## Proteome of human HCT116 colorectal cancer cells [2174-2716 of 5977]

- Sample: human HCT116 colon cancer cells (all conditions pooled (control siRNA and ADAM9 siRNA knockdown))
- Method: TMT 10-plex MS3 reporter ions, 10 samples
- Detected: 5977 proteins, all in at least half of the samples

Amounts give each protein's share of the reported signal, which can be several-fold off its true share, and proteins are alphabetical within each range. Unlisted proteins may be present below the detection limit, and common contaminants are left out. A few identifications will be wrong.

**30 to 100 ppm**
AAAS; ABCB7; ABI1; ACAA1; ACADS; ACAP2; ACBD5; ACSF3; ACSL4; ACY1; ADA; ADPRS.
AFDN; AKAP13; AKAP9; ALG5; ANKFY1; AP1M1; AP1M2; AP1S1; ARFIP2; ARGLU1; ARHGAP10; ARMC10.
ARPC5L; ASAH1; ASCC1; ASPSCR1; ATG7; ATP13A1; ATP13A3; ATP5MF; ATP5PF; ATP6V0A1; ATP6V1D; BACC1.
BAG5; BAX; BAZ2A; BCS1L; BPTF; BRD2; BRI3BP; BRK1; BUD31; C11orf68; C9orf78; CARMIL1.
CASP8; CBFB; CBX1; CBX8; CC2D1A; CCDC12; CCDC51; CCDC93; CCNK; CD109; CD46; CD81.
CDC123; CDS2; CELF1; CETN2; CFDP1; CGN; CHCHD2/CHCHD2P9; CHLSN; CHMP1B; CHMP2A; CHMP2B; CHMP4A.
CHMP7; CHP1; CHTF18; CHTOP; CHUK; CIAO1; CIAO2B; CIRBP; CLDN4/CLDN3/CLDN6/…; CLPB; CMAS; COA3.
COA7; COASY; COG3; COG4; COPS7A; COPS7B; COX20; CPLANE1; CPNE7; CPSF4; CROCC; CSTF2.
CTBP1; CTCF; CUL5; CUTC; CWC15; CWC27; CXADR; DAD1; DAG1; DAZAP1/MEF2D fusion; DCAF1; DCAF13.
DCAF7; DCAF8; DCBLD2; DCK; DDAH1; DDRGK1; DDX10; DDX20; DDX49; DDX51; DGAT1; DHX37.
DHX38; DHX8; DIS3L2; DNAJA3; DNAJB12; DNAJB2; DNAJB6; DNAJC19; DNAJC2; DNAJC3; DNMBP; DNPH1.
DOCK5; DOCK7; DPCD; DR1; DRAP1; DRG2; DST; DUSP3; ECSIT; EDF1; EEF1A2; EGFR.
EHBP1L1; EHHADH; EIF2AK4; EIF2B4; EIF2B5; EIF4A2; ELP2; EMC8; ENY2; EPB41; ERAL1; ERC1.
ERCC2; EREG; ETHE1; EXOSC1; EXOSC3; EXOSC4; EXOSC6; FAHD1; FAHD2A/FAHD2B; FAM98B; FANCI; FHL2.
FKBP10; FKBP8; FLOT1; FLYWCH2; FMR1; FN3KRP; FNDC3B; FOXK2; GABARAP; GALM; GAMT; GDAP1.
GEMIN4; GFM2; GINS4; GLB1; GLMN; GLRX; GLRX5; GLYR1; GM2A; GMPPB; GNAI3; GNL3L.
GNPDA2; GOLGA5; GOLM1; GPAT3; GPRC5A; GSK3A; GTF2B; GTF2E1; GTF3C1; HARS2; HDDC2; HEBP2.
HERC2; HMGN1; HOOK1; HSDL1; HSF1; HSP90AB4P; HSPA12A; HSPBP1; HSPE1-MOB4; IFT27; IKBIP; ILVBL.
IMP3; INTS3; IRF2BPL; ITSN2; IWS1; JMJD6; K7EQZ3 (Kunitz-type protease inhibitor 2); KIAA1671; KIF2A; KPNA1; LAMC1; LANCL1.
LCMT1; LEMD2; LGALSL; LIG1; LPCAT1; LPCAT3; LRRC40; LRRFIP2; LSM14B; LSM2; LSM3; LSM8.
LSS; LYN; LZIC; M0QYT0 (RRM domain-containing protein); MAD1L1; MAIP1; MALT1; MAP1B; MAP2K2; MAP2K4; MAP4K4; MAPT.
MBOAT7; MCAM; MCAT; MCCC2; MCU; MED17; MED25; METTL13; METTL3; MFAP1; MIPEP; MMTAG2.
MPP7; MPRIP; MRPL13; MRPL14; MRPL16; MRPL20; MRPL21; MRPL23; MRPL3; MRPL30; MRPL40; MRPL43.
MRPL50; MRPL57; MRPL58; MRPS12; MRPS16; MRPS18A; MRPS25; MRPS26; MRPS28; MRPS33; MRPS35; MRPS6.
MTARC1; MTCH2; MTOR; MTX2; MVD; MYCBP; MYO18A; MYO9B; NACC1; NAPA; NCAPG; NCK1.
NCSTN; NDC1; NDUFA11; NDUFA2; NDUFA6; NDUFB1; NDUFB3; NDUFS7; NECAP1; NEK9; NELFA; NFKB1.
NIF3L1; NLRP2; NOA1; NOM1; NOP16; NOP53; NPTN; NRAS; NRBP1; NSA2; NT5C2; NTMT1.
NTPCR; NUBP1; NUDCD2; NUDT9; NUP188; NUP58; NUP85; NXN; OCIAD2; ORC2; OSTF1; OVCA2.
P3H1; PAFAH1B2; PAIP1; PAK1; PAK1IP1; PAK4; PBRM1; PCCA; PCID2; PCM1; PCYT2; PDCD10.
PDCD4; PDCD6; PDE4DIP; PDPR; PEX19; PGGT1B; PGRMC1; PGRMC2; PHC2; PHF5A; PI4K2A; PICALM.
PIN1; PIP4K2C; PITHD1; PKM2; PKN1; PLBD2; PLD3; PLRG1; PNPLA6; PNPO; POLB; POLD1.
POLE3; POLR1A; POLR1E; POLR2G; PPFIA1; PPIG; PPIL3; PPIP5K2; PPP1CB; PPP1R13L; PPP3R1; PPP4C.
PPWD1; PRCP; PRIM2; PRPS1; PSMG2; PTCD1; PTGFRN; PTGR2; PTPRF; PURA; PVR; Q96DP0 (cDNA FLJ31479 fis, clone NT2NE2001634, moderately similar to NADH-UBIQUINONE OXIDOREDUCTASE 9 KD SUBUNIT).
QRICH1; QTRT1; RAB13; RAD23A; RAI14; RBBP5; RBBP6; RBM12B; RBM15; RBM19; RBM33; RBX1.
RCN2; RECQL5; REEP6; REPS1; REXO4; RFX1; RGL2; RGPD3; RHOT2; RIOK2; RIOX2; RIPK1.
RNGTT; RPA2; RPIA; RPRD2; RPS19BP1; RPUSD2; RPUSD3; RTTN; SCAMP1; SCARB1; SCARB2; SCRIB.
SCYL1; SCYL2; SEC24A; SEL1L; SELENOH; SETD3; SGTB; SH3GLB1; SH3PXD2B; SHC1; SIRT5; SLC39A14.
SLFN5; SLX9; SMARCD2; SNRPF; SNX4; SP100; SPAG7; SPCS2; SPRY4; SPRYD7; SQSTM1; SRP19.
STAG2; STAM2; STEEP1; STIM1; STK26; STRN3; STXBP3; SUGP2; SUN1; SUPT6H; SYNGR2; TACC1.
TAPBP; TBC1D10B; TBC1D4; TBCE; TDP2; TERF2; TFCP2; TGM2; THNSL1; THOC3; TIMELESS; TIMM23.
TM9SF4; TMEM263; TMEM33; TOP2B; TPMT; TRA2B; TRIM33; TRIP11; TRNT1; TRUB1; TSC22D4; TST.
TSTD1; TTC1; TTC19; TTC27; TTC4; TUBG1/TUBG2; TYMP; UAP1; UBE2Z; UBE3C; UBL4A; UBQLN2.
UBXN4; UHRF1; UPF3B; UQCRQ; URB1; URB2; USP48; USP8; UTP3; UTP6; VANGL1; VKORC1L1.
VPS13C; VPS16; VPS33B; VPS36; VPS37A; VPS4A; VWA8; WASF2; WASHC2A; WDHD1; WDR11; WDR18.
WDR46; WDR75; WDR82; WRNIP1; WTAP; XPC; XPO7; YTHDC1; YTHDF2; YY1; ZC3H11A/ZC3H11B; ZC3H18.
ZFAND1; ZNF185; ZNG1A/ZNG1B/ZNG1F/….